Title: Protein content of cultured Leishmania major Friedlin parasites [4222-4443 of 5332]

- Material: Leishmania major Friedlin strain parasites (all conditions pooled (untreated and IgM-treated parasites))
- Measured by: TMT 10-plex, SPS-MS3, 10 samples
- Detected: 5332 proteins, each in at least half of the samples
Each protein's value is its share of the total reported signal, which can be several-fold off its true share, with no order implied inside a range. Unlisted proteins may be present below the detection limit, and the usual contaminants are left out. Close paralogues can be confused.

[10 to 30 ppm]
- LmjF.01.0020, Endonuclease/Exonuclease/phosphatase family, putative
- LmjF.01.0030, Kinesin-13 1, putative
- LmjF.01.0070, BSD domain containing protein, putative
- LmjF.02.0380, FtsJ-like methyltransferase, putative
- LmjF.02.0420, hypothetical protein, conserved
- LmjF.03.0530, hypothetical protein, conserved
- LmjF.04.0120, exosome complex exonuclease RRP40, putative
- LmjF.04.0530, hypothetical protein, conserved
- LmjF.04.0740, hypothetical protein, conserved
- LmjF.04.1140, hypothetical protein
- LmjF.05.0130, calcium/calmodulin-dependent protein kinase, putative
- LmjF.05.0620, hypothetical protein, conserved
- LmjF.06.0240, Present in the outer mitochondrial membrane proteome 34
- LmjF.06.0640, STE/STE11 serine/threonine-protein kinase, putative
- LmjF.06.1140, hypothetical protein, conserved
- LmjF.07.0240, hypothetical protein, conserved
- LmjF.07.0620, hypothetical protein, conserved
- LmjF.07.0802, hypothetical protein, conserved
- LmjF.07.0860, hypothetical protein, unknown function
- LmjF.08.0370, hypothetical protein, conserved
- LmjF.09.0020, hypothetical protein, conserved
- LmjF.09.0040, N-acetyl-D-acetylglucosaminylphosphatidylinositol deacetylase
- LmjF.09.0460, hypothetical protein, conserved
- LmjF.09.1000, PUB domain containing protein, putative
- LmjF.10.0110, WD-repeat containing protein
- LmjF.10.0150, conserved protein, unknown function
- LmjF.10.0530, hypothetical protein, conserved
- LmjF.10.0560, zinc binding dehydrogenase-like protein
- LmjF.11.1210, SKP1-like protein
- LmjF.11.1320, hypothetical protein, conserved
- LmjF.12.0130, Cell division protein kinase, putative
- LmjF.12.0600, hypothetical protein, conserved
- LmjF.12.0690, hypothetical protein, conserved
- LmjF.12.1180, hypothetical protein, conserved
- LmjF.12.1310, FAM91 N-terminus/FAM91 C-terminus, putative
- LmjF.13.0270, hypothetical protein, conserved
- LmjF.14.0670, fatty acid elongase, putative
- LmjF.14.1310, hypothetical protein, conserved
- LmjF.15.0180, CMGC/DYRK protein kinase, putative
- LmjF.15.0490, hypothetical protein, conserved
- LmjF.15.0900, hypothetical protein, conserved
- LmjF.15.1410, ERAD-associated E3 ubiquitin-protein ligase HRD1, putative
- LmjF.15.1500, hypothetical protein, conserved
- LmjF.16.0170, hypothetical protein, conserved
- LmjF.16.0240, Elongator-like Protein 3a, putative
- LmjF.16.0250, Protein tyrosine phosphatase PRL-2, putative
- LmjF.16.1000, Protein of unknown function (DUF3184), putative
- LmjF.16.1060, Protein of unknown function (DUF3184), putative
- LmjF.16.1590, u1 small nuclear ribonucleoprotein 70 kDa
- LmjF.17.0060, calcium/calmodulin-dependent protein kinase, putative
- LmjF.17.0880, hypothetical protein, conserved
- LmjF.17.1000, hypothetical protein, conserved
- LmjF.17.1150, 5-3 exoribonuclease B, putative
- LmjF.18.0310, hypothetical protein, conserved
- LmjF.18.0490, btb/poz domain containing protein, putative
- LmjF.18.1030, hypothetical protein, conserved
- LmjF.18.1120, AN1-like zinc finger, putative
- LmjF.18.1530, kinesin, putative
- LmjF.19.0070, peroxin 13, putative
- LmjF.19.0470, nuclear cap binding complex subunit CBP30, putative
- LmjF.19.0720, hypothetical protein, conserved
- LmjF.19.0760, transporter, putative
- LmjF.19.1020, tRNA pseudouridine synthase A-like protein
- LmjF.19.1630, ATG8/AUT7/APG8/PAZ2, putative
- LmjF.20.0290, E3 ubiquitin-protein ligase KCMF1, putative
- LmjF.20.0470, zeta tubulin, putative
- LmjF.20.0490, DNA-directed RNA polymerase 2, RPB12 subunit, putative
- LmjF.20.0990, hypothetical protein, unknown function
- LmjF.20.1220, calpain-like cysteine peptidase, Clan CA, family C2
- LmjF.20.1300, small myristoylated protein-2
- LmjF.20.1730, mitochondrial RNA ligase 2
- LmjF.20.1740, hypothetical protein, conserved
- LmjF.21.0020, methyltransferase domain containing protein, putative
- LmjF.21.0055, hypothetical protein, conserved
- LmjF.21.1100, RNA polymerase III transcription factor (TF)IIIC subunit, putative
- LmjF.21.1740, RNA polymerase II, putative
- LmjF.22.0860, Protein of unknown function (DUF3184), putative
- LmjF.22.1400, hypothetical protein, conserved
- LmjF.23.0160, hypothetical protein, conserved
- LmjF.23.0170, hypothetical protein, conserved
- LmjF.23.0970, hypothetical protein, conserved
- LmjF.23.1055, HIT domain containing protein, putative
- LmjF.23.1088, hydrophilic acylated surface protein a
- LmjF.23.1180, Uncharacterised protein family UPF0546, putative
- LmjF.23.1360, hypothetical protein, conserved
- LmjF.23.1400, Ran-binding protein, putative
- LmjF.23.1420, palmitoyl acyltransferase 12, putative
- LmjF.23.1530, hypothetical protein, conserved
- LmjF.24.0310, hypothetical protein, conserved
- LmjF.24.0380, ppg3-related protein-like protein
- LmjF.24.0880, hypothetical predicted transmembrane protein
- LmjF.24.0980, hypothetical protein, conserved
- LmjF.24.1110, formin-like protein
- LmjF.24.1470, hypothetical protein, conserved
- LmjF.24.1540, adaptor complex AP-3 small subunit, putative
- LmjF.24.1700, hypothetical protein, conserved
- LmjF.24.2090, Kelch motif/Galactose oxidase, central domain containing protein, putative
- LmjF.24.2240, ATP:cob(I)alamin adenosyltransferase, putative
- LmjF.25.0150, hypothetical protein, conserved
- LmjF.25.0870, Atypical serine/threonine protein kinase BUD32, putative
- LmjF.25.0900, hypothetical protein, unknown function
- LmjF.25.1510, hypothetical protein, conserved
- LmjF.26.0150, Mini-chromosome maintenance complex-binding protein
- LmjF.26.0340, Inosine-uridine preferring nucleoside hydrolase, putative
- LmjF.26.0690, Qc-SNARE protein, putative
- LmjF.26.0910, hypothetical protein, conserved
- LmjF.26.1000, glucosidase II beta subunit-like protein, putative
- LmjF.26.2170, Cornifin (SPRR) family, putative
- LmjF.26.2710, glutamate 5-kinase, putative
- LmjF.27.0150, hypothetical protein, conserved
- LmjF.27.1045, hypothetical protein, conserved
- LmjF.27.1160, Retinoic acid induced 16-like protein, putative
- LmjF.27.2450, hypothetical protein, conserved
- LmjF.28.0280, hypothetical protein, conserved
- LmjF.28.0680, Ankyrin repeats (3 copies), putative
- LmjF.28.0750, hypothetical protein, conserved
- LmjF.28.0900, hypothetical protein, conserved
- LmjF.28.1090, ATP-grasp domain containing protein, putative
- LmjF.28.2030, NADH dehydrogenase subunit NB6M, putative
- LmjF.28.2410, dolichyl-lipid chaperone, putative
- LmjF.28.2550, hypothetical protein, unknown function
- LmjF.28.2800, beta-lactamase, putative
- LmjF.28.2920, hypothetical protein, conserved
- LmjF.28.3010, Nucleoporin NUP140
- LmjF.29.0330, Putative GTPase activating protein for Arf, putative
- LmjF.29.0480, hypothetical protein, conserved
- LmjF.29.0770, hypothetical protein, conserved
- LmjF.29.1440, clathrin coat assembly protein ap19, putative
- LmjF.30.1560, Eukaryotic translation initiation factor 2-alpha kinase 3, putative
- LmjF.30.1655, hypothetical protein, conserved
- LmjF.30.1700, AAA domain (Cdc48 subfamily), putative
- LmjF.30.2690, SH3 domain protein-like protein
- LmjF.30.2940, hypothetical protein, conserved
- LmjF.30.3025, hypothetical protein, conserved
- LmjF.31.0410, calpain-like cysteine peptidase, putative
- LmjF.31.0500, hypothetical protein, conserved
- LmjF.31.2480, ferredoxin 2fe-2s-like protein
- LmjF.31.2570, hypothetical protein, unknown function
- LmjF.31.3050, Putative cyclase, putative
- LmjF.32.0100, NLI interacting factor-like phosphatase, putative
- LmjF.32.0110, mitochondrial carrier protein, putative
- LmjF.32.0330, hypothetical protein, unknown function
- LmjF.32.0770, RIC1, putative
- LmjF.32.0900, hypothetical protein, conserved
- LmjF.32.1240, Bardet-Biedl syndrome 9 protein
- LmjF.32.1290, Protein kinase domain containing protein, putative
- LmjF.32.1490, rRNA processing, putative
- LmjF.32.2320, C-14 sterol reductase, putative
- LmjF.32.2520, hypothetical protein, unknown function
- LmjF.32.2640, cysteine desulfhydrase
- LmjF.32.2770, mucin-like protein, putative
- LmjF.32.3250, Mitogen-activated protein kinase 6, putative
- LmjF.32.3280, hypothetical protein, conserved
- LmjF.33.1300, ABC transporter, putative
- LmjF.33.1310, expression-site associated gene (ESAG3), putative
- LmjF.33.1460, RNA recognition motif. (a.k.a. RRM, RBD, or RNP domain), putative
- LmjF.33.1880, hypothetical protein, conserved
- LmjF.33.1970, RNA editing complex protein MP46
- LmjF.33.2120, HIT zinc finger, putative
- LmjF.33.2560, Unc104-like kinesin, putative
- LmjF.33.2650, hypothetical protein, conserved
- LmjF.33.3180, hypothetical protein, conserved
- LmjF.34.0270, pyridine nucleotide-disulphide oxidoreductase, putative
- LmjF.34.2180, hypothetical protein, conserved
- LmjF.34.2330, clathrin coat assembly protein AP17, putative
- LmjF.34.2400, hypothetical protein, conserved
- LmjF.34.3480, hypothetical protein, conserved
- LmjF.34.4000, Peptidase family C78, putative
- LmjF.35.0340, hypothetical protein, conserved
- LmjF.35.0810, hypothetical protein, unknown function
- LmjF.35.0960, hypothetical protein, conserved
- LmjF.35.1150, oligosaccharyl transferase-like protein
- LmjF.35.1790, DNA polymerase epsilon subunit B, putative
- LmjF.35.2170, short chain dehydrogenase, putative
- LmjF.35.2180, hypothetical protein, conserved
- LmjF.35.2670, ankyrin repeat protein, putative
- LmjF.35.3260, Peroxin 19
- LmjF.35.3450, DNA-repair protein, putative
- LmjF.35.3480, hypothetical protein, conserved
- LmjF.35.3830, hypothetical protein, conserved
- LmjF.35.3970, predicted zinc finger protein
- LmjF.35.4050, kinetoplastid kinetochore protein 3, putative
- LmjF.35.4280, Spindle assembly abnormal protein 6 homolog
- LmjF.35.5260, hypothetical protein, conserved
- LmjF.35.5300, hypothetical protein, conserved
- LmjF.36.0160, hypothetical protein, conserved
- LmjF.36.1230, protein phosphatase 2C, putative
- LmjF.36.1240, hypothetical protein, conserved
- LmjF.36.1390, hypothetical protein, conserved
- LmjF.36.1450, hypothetical protein, conserved
- LmjF.36.1480, hypothetical protein, conserved
- LmjF.36.1530, NEK family Serine/threonine-protein kinase, putative
- LmjF.36.1740, hypothetical protein, conserved
- LmjF.36.2520, small nuclear RNA-activating protein
- LmjF.36.3150, ADP-ribosylation factor GTPase activating protein, putative
- LmjF.36.3220, hypothetical protein, conserved
- LmjF.36.3653, hypothetical protein, conserved
- LmjF.36.4240, hypothetical protein, conserved
- LmjF.36.4720, methionine synthase reductase, mitochondrial precursor-like protein
- LmjF.36.4810, pentatricopeptide repeat domain containing protein, putative
- LmjF.36.4940, Uncharacterized protein family UPF0029, putative
- LmjF.36.5170, vacuolar protein sorting-associated protein-like protein
- LmjF.36.5270, endonuclease/exonuclease protein-like protein
- LmjF.36.5570, emp24/gp25L/p24 family/GOLD, putative
- LmjF.36.5610, Nuclease-related domain containing protein, putative
- LmjF.36.5900, choline/ethanolamine phosphotransferase, putative
- LmjF.36.6250, small G-protein, putative
- LmjF.36.6550, protein-l-isoaspartate o-methyltransferase, putative

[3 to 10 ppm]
- LmjF.03.0650, hypothetical protein
- LmjF.04.0260, hypothetical protein, conserved
- LmjF.08.0490, hypothetical protein, conserved
- LmjF.09.0300, hypothetical protein, conserved
- LmjF.09.1150, hypothetical protein, conserved
- LmjF.19.0980, FYVE zinc finger, putative
- LmjF.19.1450, oxidoreductase-like protein
- LmjF.20.0170, leucine-rich repeat-containing protein
- LmjF.20.1600, hypothetical protein, conserved
- LmjF.28.0070, hypothetical protein, conserved
- LmjF.28.0485, hypothetical protein, conserved
- LmjF.30.1260, hypothetical protein, conserved
- LmjF.33.3240, h1 histone-like protein
- LmjF.36.6930, RNA editing comple protein MP63